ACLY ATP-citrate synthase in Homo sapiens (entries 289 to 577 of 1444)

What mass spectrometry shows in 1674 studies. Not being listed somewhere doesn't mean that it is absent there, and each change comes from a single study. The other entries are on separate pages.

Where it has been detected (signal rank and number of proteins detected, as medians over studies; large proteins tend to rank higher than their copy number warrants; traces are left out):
• H226 cells; no. 160 of 3100 (1 study)
• astrocytes; no. 180 of 4000 (3 studies, 150 to 180)
• pluripotent stem cells; no. 210 of 5600 (1 study)
• AsPC-1 cells; no. 180 of 4000 (3 studies, 160 to 380)
• SD-1 cells; no. 220 of 5700 (1 study)
• aortic endothelial cells; no. 220 of 6100 (2 studies, 100 to 340)
• HFF cells infected with parasites (Toxoplasma gondii with Homo sapiens); no. 180 of 4000 (1 study)
• pheochromocytoma cells; no. 170 of 3600 (1 study)
• P12-ICHIKAWA cells; no. 160 of 3300 (1 study)
• T-REx-293 cells; no. 240 of 7100 (2 studies, 130 to 350)
• JeKo-1 cells; no. 210 of 5500 (1 study)
• colorectal cancer organoids; no. 200 of 4600 (4 studies, 70 to 520)
• HL-60 cells; no. 200 of 4600 (6 studies, 69 to 1700)
• monocytes (Homo sapiens with Zika virus); no. 150 of 2800 (1 study)
• olfactory neuroepithelial cells; no. 160 of 2900 (1 study)
• KARPAS-45 cells; no. 170 of 3400 (1 study)
• iPSC-derived myoblasts; no. 220 of 5700 (1 study)
• Hs68 cells; no. 99 of 1200 (1 study)
• acute myeloid leukemia cells; no. 190 of 4300 (1 study)
• BE(2)-C cells; no. 220 of 5400 (2 studies)
• KYSE-270 cells; no. 270 of 8300 (1 study)
• SK-N-SH cells; no. 170 of 3300 (1 study)
• iPS cells; no. 170 of 3400 (5 studies, 120 to 370)
• naive pluripotent stem cells; no. 200 of 4300 (1 study)
• peripheral blood leukocytes; no. 190 of 4100 (1 study)
• SK-N-SH cells (Homo sapiens with West Nile virus); no. 170 of 3200 (1 study)
• cortical organoids; no. 210 of 4900 (4 studies, 170 to 260)
• induced neurons; no. 230 of 5900 (5 studies, 170 to 520)
• astrocytes (Homo sapiens with Severe acute respiratory syndrome coronavirus 2); no. 230 of 5600 (1 study)
• skin fibroblasts; no. 190 of 3900 (10 studies, middle half 140 to 320)
• monocytes; no. 160 of 2900 (4 studies, 120 to 440)
• SUM159PT cells; no. 230 of 5600 (6 studies, 56 to 570)
• AC16 cells; no. 250 of 6500 (2 studies, 200 to 290)
• HEK293 cells; no. 220 of 5300 (54 studies, middle half 120 to 300)
• BT-474 cells; no. 240 of 5800 (4 studies, 62 to 500)
• cancer-associated fibroblasts; no. 250 of 6700 (2 studies, 63 to 440)
• SK-N-BE(2)-C cells; no. 210 of 4700 (1 study)
• Jurkat cells; no. 230 of 5600 (19 studies, middle half 120 to 290)
• NUGC cells; no. 150 of 2200 (1 study)
• LNCaP cells; no. 220 of 5000 (8 studies, middle half 210 to 240)
• LNCaP AI cells; no. 260 of 6700 (1 study)
• colon organoids; no. 180 of 3300 (3 studies, 110 to 890)
• MIA PaCa-2 cells; no. 220 of 5100 (13 studies, middle half 77 to 330)
• NCI-H929 cells; no. 290 of 8500 (1 study)
• midbrain organoids; no. 210 of 4400 (2 studies, 160 to 260)
• articular chondrocytes; no. 270 of 7200 (1 study)
• HepG2 cells; no. 240 of 5700 (22 studies, middle half 160 to 410)
• trophectoderm-like cells; no. 300 of 8600 (1 study)
• limbal epithelial stem cells; no. 200 of 4100 (1 study)
• CFPAC-1 cells; no. 150 of 2200 (2 studies, 130 to 170)
• SK-MEL-28 cells; no. 270 of 7000 (2 studies, 140 to 400)
• ECRF24 cells; no. 180 of 3300 (1 study)
• SK-N-SH cells (Homo sapiens with Japanese encephalitis virus); no. 180 of 3200 (1 study)
• internal thoracic artery endothelial cells; no. 180 of 3000 (1 study)
• naive B cells; no. 190 of 3300 (2 studies, 97 to 270)
• SiHa cells (Homo sapiens with Human papillomavirus type 16); no. 200 of 3900 (1 study)
• U2OS cells; no. 230 of 4800 (20 studies, middle half 130 to 360)
• pancreatic cancer cell lines; no. 190 of 3500 (1 study)
• THP-1 cells (Homo sapiens with Mycobacterium marinum); no. 180 of 3100 (1 study)
• myoblasts; no. 170 of 2700 (2 studies, 150 to 190)
• KM12SM cells; no. 270 of 6700 (1 study)
• NCI-H1975 cells; no. 240 of 5500 (2 studies, 67 to 420)
• SW480 cells; no. 270 of 6500 (9 studies, middle half 200 to 300)
• KCNR cells; no. 310 of 8700 (1 study)
• endothelial cells; no. 170 of 2700 (2 studies, 52 to 290)
• A673 cells; no. 260 of 5900 (2 studies, 100 to 410)
• kidney tubulointerstitium; no. 280 of 6800 (1 study)
• iPSC-derived endothelial cells; no. 280 of 6700 (1 study)
• Huh1 cells; no. 260 of 5900 (2 studies, 120 to 400)
• Caco-2 cells; no. 230 of 4500 (7 studies, 100 to 690)
• low-grade serous ovarian carcinoma cell lines; no. 250 of 5500 (1 study)
• MD55A3 cells; no. 300 of 7700 (1 study)
• cardiac microtissue; no. 200 of 3300 (1 study)
• CCRF-CEM cells; no. 210 of 3600 (1 study)
• BxPC-3 cells; no. 200 of 3300 (3 studies, 200 to 370)
• hCMEC/D3 cells; no. 260 of 5500 (2 studies, 140 to 380)
• T-ALL cells; no. 240 of 4800 (2 studies, 130 to 360)
• HEL cells; no. 260 of 5500 (1 study)
• HFF-1 cells; no. 240 of 4700 (4 studies, 160 to 420)
• iPSC-derived retinal pigment epithelium; no. 310 of 7600 (1 study)
• HSB-2 cells; no. 200 of 3300 (1 study)
• HepAD38 cells; no. 240 of 4400 (1 study)
• granulosa cells; no. 230 of 4000 (4 studies, 120 to 420)
• MOLT-16 cells; no. 210 of 3400 (1 study)
• SH-SY5Y cells; no. 300 of 7100 (16 studies, middle half 170 to 370)
• OSU-CLL cells; no. 100 of 840 (1 study)
• umbilical vein endothelial cells; no. 230 of 4100 (6 studies, 200 to 500)
• MKN cells; no. 170 of 2200 (1 study)
• Calu-3 cells; no. 310 of 7400 (2 studies, 220 to 400)
• HPDE cells; no. 180 of 2500 (1 study)
• SUIT-2 cells; no. 170 of 2300 (2 studies, 160 to 180)
• low-density neutrophils; no. 210 of 3200 (1 study)
• kidney endothelial cells; no. 330 of 8500 (1 study)
• HaCaT cells (Homo sapiens with Human alphaherpesvirus 1); no. 280 of 5800 (1 study)
• reticulocytes; no. 120 of 1200 (1 study)
• synovial fibroblasts; no. 230 of 4100 (2 studies, 130 to 340)
• Caki-2 cells; no. 170 of 2100 (2 studies, 160 to 180)
• AML blasts; no. 280 of 5800 (2 studies, 250 to 300)
• A1847 cells; no. 240 of 4400 (1 study)
• PC-3 cells; no. 280 of 5800 (10 studies, middle half 240 to 370)
• lung endothelial cells; no. 340 of 8500 (1 study)
• bone marrow leukemic blasts; no. 170 of 2200 (1 study)
• MCF7 cells; no. 240 of 4100 (38 studies, middle half 160 to 340)
• liver endothelial cells; no. 340 of 8400 (1 study)
• K562 cells; no. 280 of 5800 (23 studies, middle half 220 to 490)
• UMRC-2 cells; no. 180 of 2400 (1 study)
• HAP1 cells; no. 310 of 7000 (12 studies, middle half 130 to 470)
• SK-MEL-147 cells; no. 330 of 8000 (1 study)
• proximal tubular epithelial cells; no. 300 of 6400 (1 study)
• brain endothelial cells; no. 340 of 8500 (1 study)
• HFE cells; no. 150 of 1700 (1 study)
• cardiac endothelial cells; no. 340 of 8400 (1 study)
• pancreatic cancer cells; no. 300 of 6300 (3 studies, 240 to 390)
• LS174T cells; no. 260 of 4700 (2 studies, 240 to 280)
• differentiated neural progenitor cells; no. 290 of 5900 (1 study)
• mature monocyte-derived dendritic cells; no. 230 of 3800 (1 study)
• iPSC-derived podocytes; no. 220 of 3400 (1 study)
• premotor cortex; no. 230 of 3700 (1 study)
• HCA2 fibroblasts; no. 170 of 2000 (1 study)
• A375 cells; no. 290 of 5600 (16 studies, middle half 220 to 440)
• tumor; no. 310 of 6200 (1 study)
• metastatic pancreatic ductal adenocarcinoma tumor; no. 320 of 7000 (1 study)
• HT-29 cells; no. 330 of 7100 (6 studies, 120 to 500)
• monocyte-derived mature dendritic cells; no. 240 of 3900 (1 study)
• astrocytes (Homo sapiens with Human immunodeficiency virus 1 with Severe acute respiratory syndrome coronavirus 2); no. 290 of 5600 (1 study)
• synovial membrane; no. 320 of 7000 (1 study)
• HD-MB03 cells; no. 260 of 4300 (2 studies, 240 to 270)
• MV4-11 cells; no. 310 of 6300 (6 studies, 73 to 460)
• EGI-1 cells; no. 300 of 5800 (1 study)
• brainstem organoids; no. 220 of 3000 (1 study)
• gingival fibroblasts (Homo sapiens with Human alphaherpesvirus 1); no. 280 of 5200 (1 study)
• A431/CCKBR cells; no. 230 of 3500 (1 study)
• activated CD4+ T cells; no. 230 of 3400 (1 study)
• OV81.2 cells; no. 340 of 7200 (1 study)
• EA.hy926 cells; no. 360 of 7900 (2 studies, 320 to 400)
• myospheres; no. 200 of 2500 (1 study)
• pancreatic stellate cells; no. 210 of 2600 (2 studies, 150 to 270)
• peripheral blood leukemia cells; no. 300 of 5600 (3 studies, 220 to 320)
• OVCAR-8 cells; no. 320 of 6000 (3 studies, 100 to 390)
• iPSC-derived cardiac cells; no. 340 of 6800 (1 study)
• SK-MEL-2 cells; no. 330 of 6600 (1 study)
• trophoblast stem cells; no. 290 of 5200 (2 studies, 170 to 420)
• BLM cells; no. 360 of 7700 (1 study)
• RCC4 cells; no. 330 of 6300 (1 study)
• NCI-H1650 cells; no. 240 of 3300 (1 study)
• T24 cells; no. 270 of 4400 (4 studies, 24 to 1100)
• JHOC-5 cells; no. 340 of 6900 (2 studies, 190 to 490)
• CD4+CCR6+ T cells; no. 290 of 5000 (1 study)
• blood platelets; no. 210 of 2600 (4 studies, 88 to 660)
• IGROV1 cells; no. 300 of 5200 (1 study)
• ovarian carcinoma; no. 280 of 4400 (1 study)
• nasal mucosa; no. 260 of 4000 (1 study)
• bone marrow reticulocytes; no. 170 of 1700 (1 study)
• ERα-CALUX cells; no. 290 of 4700 (1 study)
• neural stem cells; no. 380 of 8400 (2 studies, 360 to 400)
• hippocampal graft (Homo sapiens with Mus musculus); no. 370 of 7600 (1 study)
• A2780 cells; no. 330 of 6100 (4 studies, 240 to 720)
• decidua; no. 180 of 1900 (1 study)
• epidermis; no. 180 of 1900 (3 studies, 72 to 1200)
• SK-MEL-239 cells; no. 290 of 4700 (1 study)
• HPAC cells; no. 210 of 2400 (3 studies, 81 to 300)
• HEK293A cells; no. 280 of 4400 (1 study)
• blood outgrowth endothelial cells; no. 390 of 8300 (1 study)
• CD4+ CAR-T cells; no. 310 of 5100 (1 study)
• adipose tissue mast cells; no. 230 of 3000 (1 study)
• KM12C cells; no. 350 of 6800 (1 study)
• Ishikawa cells; no. 320 of 5400 (2 studies, 140 to 500)
• HFF-1 cells (Homo sapiens with Monkeypox virus); no. 240 of 3000 (1 study)
• MNT-1 cells; no. 330 of 5800 (2 studies, 200 to 460)
• AGS cells; no. 320 of 5300 (3 studies, 300 to 340)
• HPB-ALL cells; no. 250 of 3200 (1 study)
• neutrophils; no. 240 of 3100 (4 studies, 66 to 440)
• SK-OV-3 cells; no. 290 of 4400 (4 studies, 130 to 570)
• cardiac fibroblasts; no. 250 of 3200 (2 studies, 100 to 390)
• imBMEP-A cells; no. 260 of 3500 (1 study)
• KGN cells; no. 280 of 4100 (3 studies, 130 to 330)
• JSQ-3 cells; no. 250 of 3300 (1 study)
• colon cancer cells; no. 350 of 6100 (1 study)
• PL45 cells; no. 220 of 2500 (1 study)
• peripheral blood AML blasts; no. 340 of 5500 (1 study)
• exocrine pancreas parenchyma; no. 220 of 2500 (1 study)
• cartilage; no. 110 of 620 (1 study)
• KM12 cells; no. 340 of 5500 (2 studies, 140 to 540)
• coronary artery endothelial cells; no. 290 of 3900 (4 studies, 150 to 840)
• aortic smooth muscle cells; no. 340 of 5300 (1 study)
• skeletal muscle myotubes; no. 270 of 3400 (2 studies, 78 to 460)
• Huh7 xenograft tumor (Homo sapiens with Mus musculus); no. 310 of 4400 (1 study)
• platelets; no. 260 of 3100 (7 studies, 180 to 510)
• CD8+ CAR-T cells; no. 380 of 6400 (1 study)
• iPSC-derived cardiomyocyte differentiation culture; no. 310 of 4400 (1 study)
• RD cells; no. 410 of 7700 (2 studies, 390 to 430)
• SW620 cells; no. 340 of 5000 (6 studies, 240 to 880)
• neural progenitor cells; no. 300 of 4000 (6 studies, 110 to 770)
• dermal fibroblasts; no. 350 of 5300 (10 studies, middle half 220 to 520)
• retinal pigment epithelium; no. 400 of 7100 (1 study)
• LP-1 cells; no. 430 of 8100 (1 study)
• Capan-2 cells; no. 240 of 2400 (3 studies, 220 to 390)
• VCaP cells; no. 380 of 6300 (2 studies, 350 to 420)
• neuroepithelial stem cells; no. 280 of 3200 (1 study)
• CD34+ bone marrow cells; no. 310 of 4100 (1 study)
• pluripotent stem cell-derived neurons; no. 310 of 4100 (1 study)
• MCF10A cells; no. 290 of 3400 (11 studies, middle half 120 to 350)
• MOLM-13 cells; no. 350 of 4800 (4 studies, 76 to 600)
• hepatic progenitor cells; no. 290 of 3400 (1 study)
• Hs 766T cells; no. 250 of 2400 (2 studies, 220 to 280)
• SU-DIPGXIII cells; no. 260 of 2600 (1 study)
• BEAS-2B cells; no. 260 of 2500 (3 studies, 81 to 380)
• patient-derived tumoroids; no. 420 of 6600 (1 study)
• ALL-SIL cells; no. 300 of 3300 (1 study)
• ChiPS4 cells; no. 320 of 3900 (1 study)
• keratinocytes; no. 330 of 4100 (6 studies, 87 to 390)
• KURAMOCHI cells; no. 370 of 5100 (1 study)
• ABC-1 cells; no. 300 of 3300 (1 study)
• BPH1 cells; no. 210 of 1600 (1 study)
• monocyte-derived mature dendritic cells (Homo sapiens with Human alphaherpesvirus 2); no. 320 of 3900 (1 study)
• iPSC-derived cortical neurons; no. 390 of 5500 (2 studies, 67 to 700)
• kidney tubules; no. 370 of 5000 (1 study)
• IMR-32 cells; no. 300 of 3200 (1 study)
• chronic lymphocytic leukemia cells; no. 330 of 3800 (3 studies, 180 to 550)
• BT12 cells; no. 260 of 2400 (1 study)
• Flp-In T-REx 293 cells; no. 480 of 8300 (1 study)
• C-33 A cells; no. 200 of 1400 (1 study)
• HPAF-II cells; no. 280 of 2700 (3 studies, 260 to 330)
• IMR-90 cells; no. 470 of 7500 (1 study)
• OPM-2 cells; no. 500 of 8100 (1 study)
• OMM2.3 cells; no. 320 of 3300 (1 study)
• jejunal enteroids; no. 460 of 6700 (1 study)
• cortical neurons; no. 260 of 2200 (1 study)
• red blood cells; no. 130 of 520 (8 studies, middle half 88 to 140)
• epidermis of skin equivalent; no. 340 of 3700 (1 study)
• skin mast cells; no. 300 of 2900 (1 study)
• CHLA-266 cells; no. 290 of 2700 (1 study)
• HaCaT cells; no. 280 of 2500 (9 studies, middle half 250 to 480)
• leukemic stem/progenitor cells; no. 500 of 7800 (1 study)
• NCI-H660 cells; no. 550 of 9500 (1 study)
• perirhinal cortex; no. 400 of 4900 (1 study)
• 3D intestinal model; no. 190 of 1100 (1 study)
• Panc-1 cells; no. 430 of 5600 (8 studies, middle half 300 to 700)
• iPSC-derived macrophages; no. 390 of 4500 (4 studies, 210 to 620)
• epidermal keratinocytes; no. 310 of 2900 (3 studies, 200 to 1600)
• cultured adipocytes; no. 450 of 6000 (1 study)
• H1299 cells; no. 500 of 7300 (3 studies, 380 to 960)
• iPSC-derived dopaminergic neurons; no. 550 of 8800 (1 study)
• prostate tumor xenograft; no. 230 of 1500 (1 study)
• kidney cortex; no. 410 of 4600 (2 studies, 300 to 510)
• 143B cells; no. 400 of 4500 (1 study)
• NT2-D1 cells; no. 410 of 4800 (1 study)
• H441 cells; no. 520 of 7600 (3 studies, 280 to 870)
• PC-3 and PC-3M cells; no. 310 of 2600 (1 study)
• iPSC-derived microglia; no. 420 of 4800 (4 studies, 200 to 870)
• macrophages; no. 360 of 3600 (2 studies, 320 to 410)
• MDA-MB-415 cells; no. 390 of 4000 (1 study)
• MelJuSo cells; no. 430 of 5000 (2 studies, 240 to 620)
• HSMM-C3 cells; no. 390 of 4100 (1 study)
• H460 cells; no. 420 of 4800 (2 studies, 300 to 550)
• bone marrow mesenchymal progenitor cells; no. 360 of 3500 (1 study)
• T cells; no. 380 of 3700 (7 studies, 60 to 600)
• hematopoietic stem cells; no. 360 of 3500 (1 study)
• mature monocyte-derived dendritic cells (Homo sapiens with human herpesvirus 2); no. 390 of 3800 (1 study)
• LPS141 cells; no. 510 of 6600 (1 study)
• OCI cells; no. 340 of 2900 (1 study)
• SUP-T1 cells; no. 330 of 2700 (2 studies, 160 to 490)
• ovarian tumor; no. 540 of 7300 (3 studies, 460 to 850)
• HMy2.C1R cells; no. 550 of 7700 (1 study)
• placental villi (Homo sapiens with Zika virus); no. 360 of 3200 (1 study)
• lung tumor; no. 430 of 4700 (5 studies, 210 to 1100)
• MO3.13 cells; no. 270 of 1800 (4 studies, 75 to 470)
• MEG-01 cells; no. 540 of 7300 (2 studies, 94 to 980)
• ES-2 cells; no. 440 of 4800 (1 study)
• microglia; no. 540 of 7200 (1 study)
• adipose-derived stem cells; no. 360 of 3100 (1 study)
• menstrual blood-derived mesenchymal stem cells; no. 230 of 1300 (1 study)
• AML cells; no. 490 of 5800 (4 studies, 75 to 1000)
• testicular peritubular cells; no. 330 of 2600 (2 studies, 230 to 430)
• prostate cancer cells; no. 440 of 4500 (4 studies, 170 to 710)
• placental villi; no. 370 of 3200 (1 study)
• HK-2 cells; no. 440 of 4600 (2 studies, 270 to 610)
• HEK293T cells (Homo sapiens with Human immunodeficiency virus 1); no. 180 of 800 (1 study)
• cerebral organoids; no. 480 of 5400 (9 studies, middle half 180 to 590)
• bone marrow mesenchymal stromal cells; no. 460 of 4800 (2 studies, 180 to 730)
• monocyte-derived mature dendritic cells (Homo sapiens with Human alphaherpesvirus 1); no. 420 of 3900 (1 study)
• MM.1S cells; no. 500 of 5600 (8 studies, middle half 200 to 720)
• stem cell-derived cardiomyocyte aggregates; no. 420 of 4000 (1 study)
• mural thrombus; no. 280 of 1700 (1 study)
• blood neutrophils; no. 400 of 3500 (10 studies, middle half 260 to 580)
• 3D intestinal model (Homo sapiens with Entamoeba histolytica); no. 240 of 1200 (1 study)
• VL-17A cells; no. 530 of 6100 (1 study)
• cortical plate; no. 350 of 2600 (1 study)
• skin organoid epidermis; no. 580 of 7100 (1 study)